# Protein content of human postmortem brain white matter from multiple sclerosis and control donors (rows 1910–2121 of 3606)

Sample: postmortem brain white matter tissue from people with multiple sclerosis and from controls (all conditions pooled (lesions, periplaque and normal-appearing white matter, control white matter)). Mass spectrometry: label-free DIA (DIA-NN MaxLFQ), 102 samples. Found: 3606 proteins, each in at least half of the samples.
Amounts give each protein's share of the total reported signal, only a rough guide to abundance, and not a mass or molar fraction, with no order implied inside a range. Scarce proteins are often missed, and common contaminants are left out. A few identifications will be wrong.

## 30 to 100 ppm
ABCA8 ABC-type organic anion transporter ABCA8
ACSF2 Medium-chain acyl-CoA ligase ACSF2, mitochondrial
ACSL3 Fatty acid CoA ligase Acsl3
ACSS2 Acetyl-coenzyme A synthetase, cytoplasmic
ACTL6A Actin-like protein 6A
ACTR3B Actin-related protein 3B
ACY3 N-acyl-aromatic-L-amino acid amidohydrolase (carboxylate-forming)
ADK Adenosine kinase
AGAP1 Arf-GAP with GTPase, ANK repeat and PH domain-containing protein 1
AKT3 RAC-gamma serine/threonine-protein kinase
AMPD3 AMP deaminase 3
ANXA3 Annexin A3
APLNR Apelin receptor
APPL1 DCC-interacting protein 13-alpha
APPL2 DCC-interacting protein 13-beta
ARCN1 Coatomer subunit delta
ASL Argininosuccinate lyase
ATAT1 Alpha-tubulin N-acetyltransferase 1
ATL3 Atlastin-3
BCAP29 B-cell receptor-associated protein 29
BGN Biglycan
BTN3A3 Butyrophilin subfamily 3 member A3
C12orf57 Protein C10
C2orf88 Small membrane A-kinase anchor protein
CADPS Calcium-dependent secretion activator 1
CALD1 Caldesmon
CARM1 Histone-arginine methyltransferase CARM1
CBX5 Chromobox protein homolog 5
CDH13 Cadherin-13
CHMP1A Charged multivesicular body protein 1a
CHMP2B Charged multivesicular body protein 2b
CIRBP Cold-inducible RNA-binding protein
CLASP1 CLIP-associating protein 1
CLNS1A Methylosome subunit pICln
CLVS2 Clavesin-2
COL14A1 Collagen alpha-1(XIV) chain
COL4A1 Collagen alpha-1(IV) chain
COMMD9 COMM domain-containing protein 9
COPZ1 Coatomer subunit zeta-1
COQ9 Ubiquinone biosynthesis protein COQ9, mitochondrial
COX7A2L Cytochrome c oxidase subunit 7A2-like, mitochondrial
CPNE2 Copine-2
CPNE5 Copine-5
CSRP2 Cysteine and glycine-rich protein 2
CTNNA3 Catenin alpha-3
CTNND1 Catenin delta-1
CYP4F11 Cytochrome P450 4F11
DCTN5 Dynactin subunit 5
DDRGK1 DDRGK domain-containing protein 1
DHX16 Pre-mRNA-splicing factor ATP-dependent RNA helicase DHX16
DKK3 Dickkopf-related protein 3
DLG4 Disks large homolog 4
DMD Dystrophin
DNASE2 Deoxyribonuclease-2-alpha
DRG1 Developmentally-regulated GTP-binding protein 1
DUT Deoxyuridine 5'-triphosphate nucleotidohydrolase, mitochondrial
EHD1 EH domain-containing protein 1
EHD2 EH domain-containing protein 2
EIF2AK2 Interferon-induced, double-stranded RNA-activated protein kinase
EIF2S3 Eukaryotic translation initiation factor 2 subunit 3
ELMO1 Engulfment and cell motility protein 1
ENTPD1 Ectonucleoside triphosphate diphosphohydrolase 1
EPDR1 Mammalian ependymin-related protein 1
EPHA4 Ephrin type-A receptor 4
EPM2AIP1 EPM2A-interacting protein 1
FAM171A1 Protein FAM171A1
FAM98B Protein FAM98B
FBXL16 F-box/LRR-repeat protein 16
FKBP8 Peptidyl-prolyl cis-trans isomerase FKBP8
FXYD6 FXYD domain-containing ion transport regulator 6
GCA Grancalcin
GFPT1 Glutamine--fructose-6-phosphate aminotransferase [isomerizing] 1
GGPS1 Geranylgeranyl pyrophosphate synthase
GGT5 Glutathione hydrolase 5 proenzyme
GIPC1 PDZ domain-containing protein GIPC1
GMPS GMP synthase [glutamine-hydrolyzing]
GRK2 Beta-adrenergic receptor kinase 1
GSK3A Glycogen synthase kinase-3 alpha
GSK3B Glycogen synthase kinase-3 beta
GTPBP1 GTP-binding protein 1
HDGFL3 Hepatoma-derived growth factor-related protein 3
HEXB Beta-hexosaminidase subunit beta
HIP1 Huntingtin-interacting protein 1
HLA-C HLA class I histocompatibility antigen, C alpha chain
HNRNPUL2 Heterogeneous nuclear ribonucleoprotein U-like protein 2
IFIT1 Antiviral innate immune response effector IFIT1
IGHV3-72 Immunoglobulin heavy variable 3-72
IGKV2D-24/IGKV2-24 Probable non-functional immunoglobulin kappa variable 2D-24
IGKV4-1 Immunoglobulin kappa variable 4-1
ILF2 Interleukin enhancer-binding factor 2
ILVBL 2-hydroxyacyl-CoA lyase 2
ITGA6 Integrin alpha-6
ITGB4 Integrin beta-4
JPT2 Jupiter microtubule associated homolog 2
KCNA2 Potassium voltage-gated channel subfamily A member 2
L1CAM Neural cell adhesion molecule L1
LAMB1 Laminin subunit beta-1
LMAN2 Vesicular integral-membrane protein VIP36
LMAN2L VIP36-like protein
LMNB1 Lamin-B1
LNPK Endoplasmic reticulum junction formation protein lunapark
LSM12 Protein LSM12
MACROD1 ADP-ribose glycohydrolase MACROD1
MAP4K4 Mitogen-activated protein kinase kinase kinase kinase 4
MDP1 Magnesium-dependent phosphatase 1
METAP2 Methionine aminopeptidase 2
MGLL Monoglyceride lipase
MINDY1 Ubiquitin carboxyl-terminal hydrolase MINDY-1
MOB4 MOB-like protein phocein
MTCL3 Microtubule cross-linking factor 3
MTDH Protein LYRIC
MTMR10 Myotubularin-related protein 10
MTX1 Metaxin-1
NCKIPSD NCK-interacting protein with SH3 domain
NDUFA11 NADH dehydrogenase [ubiquinone] 1 alpha subcomplex subunit 11
NECAP1 Adaptin ear-binding coat-associated protein 1
NEO1 Neogenin
NLN Neurolysin, mitochondrial
NT5C2 Cytosolic purine 5'-nucleotidase
NT5E 5'-nucleotidase
NUDT4 Diphosphoinositol polyphosphate phosphohydrolase 2
NUMA1 Nuclear mitotic apparatus protein 1
NUP93 Nuclear pore complex protein Nup93
OGA Protein O-GlcNAcase
OGT UDP-N-acetylglucosamine--peptide N-acetylglucosaminyltransferase 110 kDa subunit
OSBP Oxysterol-binding protein 1
OTUD7B OTU domain-containing protein 7B
PACS1 Phosphofurin acidic cluster sorting protein 1
PACSIN3 Protein kinase C and casein kinase substrate in neurons protein 3
PALS2 Protein PALS2
PBLD Phenazine biosynthesis-like domain-containing protein
PCSK1N ProSAAS
PDAP1 28 kDa heat- and acid-stable phosphoprotein
PDE12 2',5'-phosphodiesterase 12
PFDN4 Prefoldin subunit 4
PHF24 PHD finger protein 24
PIP4K2C Phosphatidylinositol 5-phosphate 4-kinase type-2 gamma
PIP5K1A Phosphatidylinositol 4-phosphate 5-kinase type-1 alpha
PITPNB Phosphatidylinositol transfer protein beta isoform
PPFIA3 Liprin-alpha-3
PPM1F Protein phosphatase 1F
PPM1H Protein phosphatase 1H
PPP1CC Serine/threonine-protein phosphatase PP1-gamma catalytic subunit
PRELP Prolargin
PRKCE Protein kinase C epsilon type
PRODH Proline dehydrogenase 1, mitochondrial
PRPS2 Ribose-phosphate pyrophosphokinase 2
PRXL2B Prostamide/prostaglandin F synthase
PTBP1 Polypyrimidine tract-binding protein 1
PTBP2 Polypyrimidine tract-binding protein 2
PTK2 Focal adhesion kinase 1
QARS1 Glutamine--tRNA ligase
RANGAP1 Ran GTPase-activating protein 1
RARS1 Arginine--tRNA ligase, cytoplasmic
RASAL1 RasGAP-activating-like protein 1
RBM39 RNA-binding protein 39
REEP5 Receptor expression-enhancing protein 5
REXO2 Oligoribonuclease, mitochondrial
RHOT1 Mitochondrial Rho GTPase 1
RIC8A Chaperone Ric-8A
RMDN1 Regulator of microtubule dynamics protein 1
RPL36 Large ribosomal subunit protein eL36
RPS15 Small ribosomal subunit protein uS19
RPS17 Small ribosomal subunit protein eS17
RPS23 Small ribosomal subunit protein uS12
RPS28 Small ribosomal subunit protein eS28
S100A16 Protein S100-A16
SACM1L Phosphatidylinositol-3-phosphatase SAC1
SAMHD1 Deoxynucleoside triphosphate triphosphohydrolase SAMHD1
SAT2 Thialysine N-epsilon-acetyltransferase
SEC24C Protein transport protein Sec24C
SEPTIN6 Septin-6
SETD7 Histone-lysine N-methyltransferase SETD7
SF3B2 Splicing factor 3B subunit 2
SKIC2 Superkiller complex protein 2
SLC2A5 Solute carrier family 2, facilitated glucose transporter member 5
SLC30A1 Proton-coupled zinc antiporter SLC30A1
SLC30A9 Proton-coupled zinc antiporter SLC30A9, mitochondrial
SMAP1 Stromal membrane-associated protein 1
SNRPGP15/SNRPG Putative small nuclear ribonucleoprotein G-like protein 15
SNX4 Sorting nexin-4
SNX9 Sorting nexin-9
SSH3 Protein phosphatase Slingshot homolog 3
STAMBP STAM-binding protein
STAT3 Signal transducer and activator of transcription 3
STOML2 Stomatin-like protein 2, mitochondrial
TAMM41 Phosphatidate cytidylyltransferase, mitochondrial
TBC1D15 TBC1 domain family member 15
TBC1D17 TBC1 domain family member 17
THEM6 Protein THEM6
THOP1 Thimet oligopeptidase
THTPA Thiamine-triphosphatase
TIGAR Fructose-2,6-bisphosphatase TIGAR
TIMM10 Mitochondrial import inner membrane translocase subunit Tim10
TMX3 Protein disulfide-isomerase TMX3
TOMM40 Mitochondrial import receptor subunit TOM40 homolog
TPD52L1 Tumor protein D53
TPP2 Tripeptidyl-peptidase 2
TRAPPC1 Trafficking protein particle complex subunit 1
TRAPPC2L Trafficking protein particle complex subunit 2-like protein
TTC5 Tetratricopeptide repeat protein 5
TTC9C Tetratricopeptide repeat protein 9C
TWF2 Twinfilin-2
TXNDC5 Thioredoxin domain-containing protein 5
UBE2O (E3-independent) E2 ubiquitin-conjugating enzyme
UBR4 E3 ubiquitin-protein ligase UBR4
UCHL3 Ubiquitin carboxyl-terminal hydrolase isozyme L3
VPS25 Vacuolar protein-sorting-associated protein 25
VPS51 Vacuolar protein sorting-associated protein 51 homolog
WASHC3 WASH complex subunit 3
WDR13 WD repeat-containing protein 13
WFS1 Wolframin